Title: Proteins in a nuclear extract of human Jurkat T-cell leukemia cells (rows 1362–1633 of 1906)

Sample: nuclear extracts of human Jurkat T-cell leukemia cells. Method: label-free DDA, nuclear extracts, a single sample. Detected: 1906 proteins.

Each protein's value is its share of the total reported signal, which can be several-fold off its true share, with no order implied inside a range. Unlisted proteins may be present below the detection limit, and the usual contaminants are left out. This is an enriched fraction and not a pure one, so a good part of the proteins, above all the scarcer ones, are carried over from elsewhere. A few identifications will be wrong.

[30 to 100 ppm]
ACLY (ATP-citrate synthase): usual location: cytoplasm and cytosol; ACSL3 (Fatty acid CoA ligase Acsl3): usual location: mitochondrion and peroxisome; ADRM1 (Proteasomal ubiquitin receptor ADRM1): usual location: cytoplasm and nucleus; AKAP1 (A-kinase anchor protein 1, mitochondrial): usual location: mitochondrion; ANAPC10 (Anaphase-promoting complex subunit 10); ANAPC2 (Anaphase-promoting complex subunit 2); ANLN (Anillin): usual location: nucleus and cytoplasm; ANP32A (Acidic leucine-rich nuclear phosphoprotein 32 family member A): usual location: nucleus and cytoplasm; ARPC1A (Actin-related protein 2/3 complex subunit 1A): usual location: cytoplasm and cytoskeleton; ATP1B1 (Sodium/potassium-transporting ATPase subunit beta-1): usual location: cell membrane and apical cell membrane; ATP6V0C (V-type proton ATPase 16 kDa proteolipid subunit c): usual location: cytoplasmic vesicle and clathrin-coated vesicle membrane; ATP6V1E1 (V-type proton ATPase subunit E 1): usual location: apical cell membrane and cytoplasmic vesicle; AURKA (Aurora kinase A): usual location: cytoplasm and cytoskeleton; BOD1L1 (Biorientation of chromosomes in cell division protein 1-like 1): usual location: chromosome; CADM1 (Cell adhesion molecule 1): usual location: cell membrane and synapse; CBR1 (Carbonyl reductase [NADPH] 1): usual location: cytoplasm; CHID1 (Chitinase domain-containing protein 1): usual location: secreted and lysosome; CKMT1A (Creatine kinase U-type, mitochondrial): usual location: mitochondrion; COPG1 (Coatomer subunit gamma-1): usual location: cytoplasm and Golgi; CPNE8 (Copine-8); CTDSPL2 (CTD small phosphatase-like protein 2); CTNND1 (Catenin delta-1): usual location: cell junction and adherens junction; CTPS1 (CTP synthase 1): usual location: cytoplasm and cytosol; CUL1 (Cullin-1); CUL3 (Cullin-3): usual location: nucleus and Golgi; CYB5A (Cytochrome b5): usual location: endoplasmic reticulum and microsome membrane; DAD1 (Dolichyl-diphosphooligosaccharide--protein glycosyltransferase subunit DAD1): usual location: endoplasmic reticulum; DNAJC9 (DnaJ homolog subfamily C member 9): usual location: nucleus and cytoplasm; ERAL1 (GTPase Era, mitochondrial): usual location: mitochondrion.
ERP29 (Endoplasmic reticulum resident protein 29): usual location: endoplasmic reticulum and melanosome; ESD (S-formylglutathione hydrolase): usual location: cytoplasm and cytoplasmic vesicle; FKBP10 (Peptidyl-prolyl cis-trans isomerase FKBP10): usual location: endoplasmic reticulum; FOXK2 (Forkhead box protein K2): usual location: nucleus and cytoplasm; GIGYF2 (GRB10-interacting GYF protein 2); GLO1 (Lactoylglutathione lyase); GOLGB1 (Golgin subfamily B member 1): usual location: Golgi; H2AZ2/H2AZ1 (Histone H2A.V): usual location: nucleus and chromosome; H2BC21/H2BC3/H2BC17/… (Histone H2B type 2-E): usual location: nucleus and chromosome; HARS1 (Histidine--tRNA ligase, cytoplasmic): usual location: cytoplasm; HSP90AB2P (Putative heat shock protein HSP 90-beta 2): usual location: cytoplasm; HSPA14 (Heat shock 70 kDa protein 14): usual location: cytoplasm and cytosol; HUWE1 (E3 ubiquitin-protein ligase HUWE1): usual location: cytoplasm and nucleus; IMPDH2 (Inosine-5'-monophosphate dehydrogenase 2): usual location: cytoplasm and nucleus; INTS13 (Integrator complex subunit 13): usual location: nucleus and cytoplasm; INTS14 (Integrator complex subunit 14): usual location: nucleus; JUN (Transcription factor Jun): usual location: nucleus; KHDRBS3 (KH domain-containing, RNA-binding, signal transduction-associated protein 3): usual location: nucleus; KPNA4 (Importin subunit alpha-3): usual location: cytoplasm and nucleus; KRT18 (Keratin, type I cytoskeletal 18): usual location: nucleus and cytoplasm; LASP1 (LIM and SH3 domain protein 1): usual location: cytoplasm and cell cortex; LENG8 (Leukocyte receptor cluster member 8); LUC7L (Putative RNA-binding protein Luc7-like 1); MAP1LC3B/MAP1LC3B2 (Microtubule-associated protein 1 light chain 3 beta): usual location: cytoplasmic vesicle and autophagosome membrane; MAT2A (S-adenosylmethionine synthase isoform type-2); MDH1 (Malate dehydrogenase, cytoplasmic): usual location: cytoplasm and cytosol; MED17 (Mediator of RNA polymerase II transcription subunit 17): usual location: nucleus; MEPCE (7SK snRNA methylphosphate capping enzyme): usual location: nucleus; MLLT1 (Protein ENL): usual location: nucleus.
MMTAG2 (Multiple myeloma tumor-associated protein 2); MRPL49 (Large ribosomal subunit protein mL49): usual location: mitochondrion; MRPL50 (Large ribosomal subunit protein mL50): usual location: mitochondrion; MRPL58 (Large ribosomal subunit protein mL62): usual location: mitochondrion; MRPS6 (Small ribosomal subunit protein bS6m): usual location: mitochondrion; MYO18A (Unconventional myosin-XVIIIa): usual location: Golgi and cytoplasm; NAA25 (N-alpha-acetyltransferase 25, NatB auxiliary subunit): usual location: cytoplasm; NCBP2 (Nuclear cap-binding protein subunit 2): usual location: nucleus and cytoplasm; NDUFAF2 (NADH dehydrogenase [ubiquinone] 1 alpha subcomplex assembly factor 2): usual location: mitochondrion; NDUFB6 (NADH dehydrogenase [ubiquinone] 1 beta subcomplex subunit 6): usual location: mitochondrion; NDUFS1 (NADH-ubiquinone oxidoreductase 75 kDa subunit, mitochondrial): usual location: mitochondrion; NDUFS8 (NADH dehydrogenase [ubiquinone] iron-sulfur protein 8, mitochondrial): usual location: mitochondrion; NLE1 (Notchless protein homolog 1): usual location: nucleus and nucleolus; NOC3L (Nucleolar complex protein 3 homolog): usual location: nucleus and nucleolus; NTMT1 (N-terminal Xaa-Pro-Lys N-methyltransferase 1): usual location: nucleus; NUTF2 (Nuclear transport factor 2): usual location: cytoplasm and cytosol; ORC3 (Origin recognition complex subunit 3): usual location: nucleus and chromosome; PCGF1 (Polycomb group RING finger protein 1): usual location: nucleus; PCID2 (PCI domain-containing protein 2): usual location: cytoplasm and nucleus; PDHX (Pyruvate dehydrogenase protein X component, mitochondrial): usual location: mitochondrion; PHF10 (PHD finger protein 10): usual location: nucleus; PINX1 (PIN2/TERF1-interacting telomerase inhibitor 1): usual location: nucleus and nucleolus; POGZ (Pogo transposable element with ZNF domain): usual location: nucleus and chromosome; PRKACA (cAMP-dependent protein kinase catalytic subunit alpha): usual location: cytoplasm and cell membrane; PSMB3 (Proteasome subunit beta type-3): usual location: cytoplasm and nucleus; PSMD13 (26S proteasome non-ATPase regulatory subunit 13); PURA (Transcriptional activator protein Pur-alpha): usual location: nucleus; RBM6 (RNA-binding protein 6): usual location: nucleus; RBMX2 (RNA-binding motif protein, X-linked 2): usual location: nucleus.
RIOX2 (Ribosomal oxygenase 2): usual location: nucleus and nucleolus; RPL30 (Large ribosomal subunit protein eL30): usual location: cytoplasm; RPRD2 (Regulation of nuclear pre-mRNA domain-containing protein 2); RSBN1L (Lysine-specific demethylase RSBN1L): usual location: nucleus; RYBP (RING1 and YY1-binding protein): usual location: nucleus and cytoplasm; SAP130 (Histone deacetylase complex subunit SAP130): usual location: nucleus; SEC11A (Signal peptidase complex catalytic subunit SEC11A): usual location: endoplasmic reticulum; SEC13 (Protein SEC13 homolog): usual location: cytoplasmic vesicle and copii-coated vesicle membrane; SEC61A1/SEC61A2 (Protein transport protein Sec61 subunit alpha isoform 1): usual location: endoplasmic reticulum; SEPTIN7 (Septin-7): usual location: cytoplasm and chromosome; SGF29 (SAGA-associated factor 29): usual location: nucleus; SPIN1 (Spindlin-1): usual location: nucleus and nucleolus; SRPK2 (SRSF protein kinase 2): usual location: cytoplasm and nucleus; SUPV3L1 (ATP-dependent RNA helicase SUPV3L1, mitochondrial): usual location: nucleus and mitochondrion; TAF5 (Transcription initiation factor TFIID subunit 5): usual location: nucleus; TAF6 (Transcription initiation factor TFIID subunit 6): usual location: nucleus; TALDO1 (Transaldolase): usual location: nucleus and cytoplasm; TEX10 (Testis-expressed protein 10): usual location: nucleus and nucleoplasm; TFAP4 (Transcription factor AP-4): usual location: nucleus; TMOD3 (Tropomodulin-3): usual location: cytoplasm and cytoskeleton; TNPO1 (Transportin-1): usual location: cytoplasm and nucleus; TRIM25 (E3 ubiquitin/ISG15 ligase TRIM25): usual location: cytoplasm and stress granule; TXNL1 (Thioredoxin-like protein 1): usual location: cytoplasm and nucleus; UBP1 (Upstream-binding protein 1): usual location: nucleus; UBXN1 (UBX domain-containing protein 1): usual location: cytoplasm; UFC1 (Ubiquitin-fold modifier-conjugating enzyme 1); USP14 (Ubiquitin carboxyl-terminal hydrolase 14): usual location: cytoplasm and cell membrane; VCL (Vinculin): usual location: cell membrane and cell junction; WAPL (Wings apart-like protein homolog): usual location: nucleus and chromosome.
WARS1 (Tryptophan--tRNA ligase, cytoplasmic): usual location: cytoplasm; WDHD1 (WD repeat and HMG-box DNA-binding protein 1): usual location: nucleus and nucleoplasm; WDR3 (WD repeat-containing protein 3): usual location: nucleus and nucleolus; XPC (DNA repair protein complementing XP-C cells): usual location: nucleus and chromosome; ZNF512B (Zinc finger protein 512B): usual location: nucleus; ZNF830 (Zinc finger protein 830): usual location: nucleus and chromosome.

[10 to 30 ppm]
AATF (Protein AATF): usual location: nucleus and nucleolus; ABCB10 (ATP-binding cassette sub-family B member 10, mitochondrial): usual location: mitochondrion; ACOT7 (Cytosolic acyl coenzyme A thioester hydrolase): usual location: cytoplasm and cytosol; ANP32E (Acidic leucine-rich nuclear phosphoprotein 32 family member E): usual location: cytoplasm and nucleus; AP2A1 (AP-2 complex subunit alpha-1): usual location: cell membrane and membrane; AP2S1 (AP-2 complex subunit sigma): usual location: cell membrane and membrane; ARPC3 (Actin-related protein 2/3 complex subunit 3): usual location: cytoplasm and cytoskeleton; ASNS (Asparagine synthetase [glutamine-hydrolyzing]); BCAP31 (B-cell receptor-associated protein 31): usual location: endoplasmic reticulum; BYSL (Bystin): usual location: cytoplasm and nucleus; CBLL1 (E3 ubiquitin-protein ligase Hakai): usual location: nucleus and nucleoplasm; CBX1 (Chromobox protein homolog 1): usual location: nucleus; CDC37 (Hsp90 co-chaperone Cdc37): usual location: cytoplasm; CDC40 (Pre-mRNA-processing factor 17): usual location: nucleus; CEP170 (Centrosomal protein of 170 kDa): usual location: cytoplasm and cytoskeleton; CKS1B (Cyclin-dependent kinases regulatory subunit 1); CLPTM1L (Lipid scramblase CLPTM1L): usual location: endoplasmic reticulum; CMTR1 (Cap-specific mRNA (nucleoside-2'-O-)-methyltransferase 1): usual location: nucleus; COLGALT1 (Procollagen galactosyltransferase 1): usual location: endoplasmic reticulum; COPS2 (COP9 signalosome complex subunit 2): usual location: cytoplasm and nucleus; COPS4 (COP9 signalosome complex subunit 4): usual location: cytoplasm and nucleus; COX5B (Cytochrome c oxidase subunit 5B, mitochondrial): usual location: mitochondrion; DDX27 (Probable ATP-dependent RNA helicase DDX27): usual location: nucleus and nucleolus; DDX31 (ATP-dependent DNA helicase DDX31): usual location: nucleus and nucleolus; DDX51 (ATP-dependent RNA helicase DDX51): usual location: nucleus and nucleolus; DHX29 (ATP-dependent RNA helicase DHX29): usual location: cytoplasm.
DIAPH1 (Protein diaphanous homolog 1): usual location: cell membrane and cell projection; DPM1 (Dolichol-phosphate mannosyltransferase subunit 1): usual location: endoplasmic reticulum; ECH1 (Delta(3,5)-Delta(2,4)-dienoyl-CoA isomerase, mitochondrial): usual location: mitochondrion and peroxisome; ECSIT (Evolutionarily conserved signaling intermediate in Toll pathway, mitochondrial): usual location: cytoplasm and nucleus; EED (Polycomb protein EED): usual location: nucleus and chromosome; EIF4E2 (Eukaryotic translation initiation factor 4E type 2): usual location: cytoplasm and p-body; EMC2 (ER membrane protein complex subunit 2): usual location: endoplasmic reticulum; EMC7 (Endoplasmic reticulum membrane protein complex subunit 7): usual location: endoplasmic reticulum; EP300/CREBBP (Histone acetyltransferase p300): usual location: cytoplasm and nucleus; ESYT1 (Extended synaptotagmin-1): usual location: endoplasmic reticulum and cell membrane; FLOT1 (Flotillin-1): usual location: cell membrane and endosome; FNBP4 (Formin-binding protein 4); GADD45GIP1 (Large ribosomal subunit protein mL64): usual location: mitochondrion and nucleus; GHITM (Growth hormone-inducible transmembrane protein): usual location: mitochondrion; GIPC1 (PDZ domain-containing protein GIPC1): usual location: cytoplasm and membrane; GLA (Alpha-galactosidase A): usual location: lysosome; GLYR1 (Cytokine-like nuclear factor N-PAC): usual location: nucleus and chromosome; GSTP1 (Glutathione S-transferase P): usual location: cytoplasm and mitochondrion; GTPBP1 (GTP-binding protein 1): usual location: cytoplasm; HOXB6/HOXB7 (Homeobox protein Hox-B6): usual location: nucleus; ILKAP (Integrin-linked kinase-associated serine/threonine phosphatase 2C): usual location: cytoplasm; INTS5 (Integrator complex subunit 5): usual location: nucleus and cytoplasm; IQGAP2 (Ras GTPase-activating-like protein IQGAP2); KIF18B (Kinesin-like protein KIF18B): usual location: nucleus and cytoplasm; KIF5B (Kinesin-1 heavy chain): usual location: cytoplasm and cytoskeleton; KLF16 (Krueppel-like factor 16): usual location: nucleus.
KPNA1 (Importin subunit alpha-5): usual location: cytoplasm and nucleus; LAMB1 (Laminin subunit beta-1): usual location: secreted and extracellular space; LAMTOR4 (Ragulator complex protein LAMTOR4): usual location: lysosome; LARP7 (La-related protein 7): usual location: nucleus and nucleoplasm; MACF1 (Microtubule-actin cross-linking factor 1, isoforms 1/2/3/4/5): usual location: cytoplasm and cytoskeleton; MAGT1 (Dolichyl-diphosphooligosaccharide--protein glycosyltransferase subunit MAGT1): usual location: cell membrane and endoplasmic reticulum; MAP7 (Ensconsin): usual location: cytoplasm and perinuclear region; MBNL1/MBNL2 (Muscleblind-like protein 1): usual location: nucleus and cytoplasm; MED16 (Mediator of RNA polymerase II transcription subunit 16): usual location: nucleus; MED19 (Mediator of RNA polymerase II transcription subunit 19): usual location: nucleus; MED24 (Mediator of RNA polymerase II transcription subunit 24): usual location: nucleus; MED4 (Mediator of RNA polymerase II transcription subunit 4): usual location: nucleus; MKRN2 (E3 ubiquitin-protein ligase makorin-2): usual location: cytoplasm and nucleus; MMGT1 (ER membrane protein complex subunit 5): usual location: endoplasmic reticulum and Golgi; MPHOSPH6 (M-phase phosphoprotein 6): usual location: nucleus and nucleolus; MRGBP (MRG/MORF4L-binding protein): usual location: nucleus; MRPL10 (Large ribosomal subunit protein uL10m): usual location: mitochondrion; MRPL22 (Large ribosomal subunit protein uL22m): usual location: mitochondrion; MRPL30 (Large ribosomal subunit protein uL30m): usual location: mitochondrion; MRPL47 (Large ribosomal subunit protein uL29m): usual location: mitochondrion; MYO6 (Unconventional myosin-VI): usual location: Golgi and nucleus; NAPA (Alpha-soluble NSF attachment protein): usual location: cell membrane; NCBP3 (Nuclear cap-binding protein subunit 3): usual location: nucleus and cytoplasm; NDUFA5 (NADH dehydrogenase [ubiquinone] 1 alpha subcomplex subunit 5): usual location: mitochondrion; NDUFB5 (NADH dehydrogenase [ubiquinone] 1 beta subcomplex subunit 5, mitochondrial): usual location: mitochondrion; NDUFV1 (NADH dehydrogenase [ubiquinone] flavoprotein 1, mitochondrial): usual location: mitochondrion.
NELFE (Negative elongation factor E): usual location: nucleus and chromosome; NOP16 (Nucleolar protein 16): usual location: nucleus and nucleolus; PAM16 (Mitochondrial import inner membrane translocase subunit TIM16): usual location: mitochondrion; PARK7 (Parkinson disease protein 7): usual location: cell membrane and cytoplasm; PARN (Poly(A)-specific ribonuclease PARN): usual location: nucleus and cytoplasm; PCNP (PEST proteolytic signal-containing nuclear protein): usual location: nucleus; PEF1 (Peflin): usual location: cytoplasm and endoplasmic reticulum; PGRMC2 (Membrane-associated progesterone receptor component 2): usual location: membrane and nucleus; PKNOX1/PKNOX2 (Homeobox protein PKNOX1): usual location: nucleus; PNKP (Bifunctional polynucleotide phosphatase/kinase): usual location: nucleus and chromosome; PNO1 (RNA-binding protein PNO1): usual location: nucleus and nucleolus; POLR2A (DNA-directed RNA polymerase II subunit RPB1): usual location: nucleus and cytoplasm; POLR2C (DNA-directed RNA polymerase II subunit RPB3): usual location: nucleus; PPHLN1 (Periphilin-1): usual location: nucleus and cytoplasm; PRDX4 (Peroxiredoxin-4): usual location: cytoplasm and endoplasmic reticulum; PRKCSH (Glucosidase 2 subunit beta): usual location: endoplasmic reticulum; PRPS1/PRPS2/PRPS1L1 (Ribose-phosphate pyrophosphokinase 1); PSMD14 (26S proteasome non-ATPase regulatory subunit 14); PSMD8 (26S proteasome non-ATPase regulatory subunit 8); PTPN1 (Tyrosine-protein phosphatase non-receptor type 1): usual location: endoplasmic reticulum; PTRH2 (Peptidyl-tRNA hydrolase 2, mitochondrial): usual location: mitochondrion; PYCR1 (Pyrroline-5-carboxylate reductase 1, mitochondrial): usual location: mitochondrion; PYM1 (Partner of Y14 and mago): usual location: cytoplasm and nucleus; RAB35 (Ras-related protein Rab-35): usual location: cell membrane and membrane; RAD18 (E3 ubiquitin-protein ligase RAD18): usual location: nucleus and cytoplasm; RALA (Ras-related protein Ral-A): usual location: cell membrane and cleavage furrow.
RBM34 (RNA-binding protein 34): usual location: nucleus and nucleolus; RER1 (Protein RER1): usual location: Golgi; RFX1 (MHC class II regulatory factor RFX1): usual location: nucleus; RPL36 (Large ribosomal subunit protein eL36): usual location: cytoplasm and cytosol; RRP15 (RRP15-like protein); RSBN1 (Lysine-specific demethylase 9): usual location: nucleus; RSRC1 (Serine/Arginine-related protein 53): usual location: nucleus and cytoplasm; SCAF8 (SR-related and CTD-associated factor 8): usual location: nucleus; SEC24C (Protein transport protein Sec24C): usual location: cytoplasmic vesicle and copii-coated vesicle membrane; SFXN4 (Sideroflexin-4): usual location: mitochondrion; SLC25A24 (Mitochondrial adenyl nucleotide antiporter SLC25A24): usual location: mitochondrion; SMARCAL1 (SWI/SNF-related matrix-associated actin-dependent regulator of chromatin subfamily A-like protein 1): usual location: nucleus; SOD1 (Superoxide dismutase [Cu-Zn]): usual location: cytoplasm and nucleus; SPCS2 (Signal peptidase complex subunit 2): usual location: endoplasmic reticulum; SPOUT1 (28S rRNA (uridine-N(3))-methyltransferase): usual location: cytoplasm and cytoskeleton; STRN (Striatin): usual location: cytoplasm and membrane; STUB1 (E3 ubiquitin-protein ligase CHIP): usual location: cytoplasm and nucleus; STX12 (Syntaxin-12): usual location: endosome membrane and Golgi; SUDS3 (Sin3 histone deacetylase corepressor complex component SDS3): usual location: nucleus; SUGP1 (SURP and G-patch domain-containing protein 1): usual location: nucleus; SUPT20H (Transcription factor SPT20 homolog): usual location: nucleus; SYNJ2BP (Synaptojanin-2-binding protein): usual location: mitochondrion; TAF1/TAF1L (Transcription initiation factor TFIID subunit 1): usual location: nucleus; TBCB (Tubulin-folding cofactor B): usual location: cytoplasm and cytoskeleton; TBL1XR1 (F-box-like/WD repeat-containing protein TBL1XR1): usual location: nucleus; TMED7 (Transmembrane emp24 domain-containing protein 7): usual location: endoplasmic reticulum and Golgi.
TMEM205 (Transmembrane protein 205): usual location: membrane; TOPBP1 (DNA topoisomerase 2-binding protein 1): usual location: nucleus and chromosome; TOR1AIP1 (Torsin-1A-interacting protein 1): usual location: nucleus; TRIM33 (E3 ubiquitin-protein ligase TRIM33): usual location: nucleus; TRMT6 (tRNA (adenine(58)-N(1))-methyltransferase non-catalytic subunit TRM6): usual location: nucleus; TUBB4A (Tubulin beta-4A chain): usual location: cytoplasm and cytoskeleton; TUBB6 (Tubulin beta-6 chain): usual location: cytoplasm and cytoskeleton; TWF2 (Twinfilin-2): usual location: cytoplasm and cytoskeleton; TXLNA (Alpha-taxilin); UBE2S (Ubiquitin-conjugating enzyme E2 S); UPF3B (Regulator of nonsense transcripts 3B): usual location: nucleus and cytoplasm; UQCRB (Cytochrome b-c1 complex subunit 7): usual location: mitochondrion; USF1 (Upstream stimulatory factor 1): usual location: nucleus; UTP14A/UTP14C (U3 small nucleolar RNA-associated protein 14 homolog A): usual location: nucleus and nucleolus; UTP6 (U3 small nucleolar RNA-associated protein 6 homolog): usual location: nucleus and nucleolus; WDR55 (WD repeat-containing protein 55): usual location: nucleus and nucleolus; ZGPAT (Zinc finger CCCH-type with G patch domain-containing protein): usual location: nucleus; ZIC2 (Zinc finger protein ZIC 2): usual location: nucleus and cytoplasm; ZMYND8 (MYND-type zinc finger-containing chromatin reader ZMYND8): usual location: nucleus and chromosome; ZNF629 (Zinc finger protein 629): usual location: nucleus.